DUF642 domain-containing protein (VIT_13s0064g00460), Vitis vinifera

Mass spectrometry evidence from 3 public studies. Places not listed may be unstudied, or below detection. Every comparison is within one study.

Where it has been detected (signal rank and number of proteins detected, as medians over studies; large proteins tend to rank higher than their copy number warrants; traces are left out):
* berry skin (Vitis vinifera with Vitis berlandieri with Vitis riparia) — no. 10 of 1000 (1 study)
* berry skin — no. 11 of 1000 (1 study)
* berry mesocarp — no. 25 of 1400 (1 study)
* berry skin (Vitis vinifera with Vitis labrusca) — no. 150 of 820 (1 study)
* leaf petiole (Vitis vinifera with Grapevine red blotch virus) — no. 1200 of 4000 (1 study)
* leaf petiole — no. 1600 of 3900 (1 study)

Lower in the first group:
* post-veraison vs pre-veraison, in berry mesocarp of Niagara Rosada grapevine: 5.6x (n=3)
* post-veraison vs veraison, in berry mesocarp of Niagara Rosada grapevine: 5.3x (n=3)